**Homo sapiens CLEC2A – C-type lectin domain family 2 member A [Q6UVW9]**

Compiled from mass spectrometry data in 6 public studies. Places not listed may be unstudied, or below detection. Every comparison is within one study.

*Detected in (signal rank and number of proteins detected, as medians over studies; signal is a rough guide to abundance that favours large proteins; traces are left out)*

- sweat; #660 of 940 (1 study)
- stratum corneum; #2300 of 3500 (1 study)
- U1 cells (Homo sapiens with Human immunodeficiency virus 1); #4400 of 6400 (1 study)
- U937 cells; #5000 of 7300 (1 study)

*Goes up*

- day 7 of neuronal differentiation vs undifferentiated iPSCs — human KOLF2.1J iPSCs differentiated into neurons in culture — 19-fold (n=5)
- day 10 of neuronal differentiation vs undifferentiated iPSCs — human KOLF2.1J iPSCs differentiated into neurons in culture — 39-fold (n=5)
- day 14 of neuronal differentiation vs undifferentiated iPSCs — human KOLF2.1J iPSCs differentiated into neurons in culture — 37-fold (n=5)
- day 21 of neuronal differentiation vs undifferentiated iPSCs — human KOLF2.1J iPSCs differentiated into neurons in culture — 41-fold (n=5)
- day 28 of neuronal differentiation vs undifferentiated iPSCs — human KOLF2.1J iPSCs differentiated into neurons in culture — 30-fold (n=5)
- DON vs untreated — human U1 promonocytic cells latently infected with HIV-1 — 2.7-fold (n=3)
- DON plus prostratin vs untreated — human U1 promonocytic cells latently infected with HIV-1 — 3-fold (n=3)

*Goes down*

- co-culture with neural progenitor cells vs spheroids alone — human MCF-7 breast cancer cells FACS-sorted from 3D spheroids — 1.3-fold (n=4)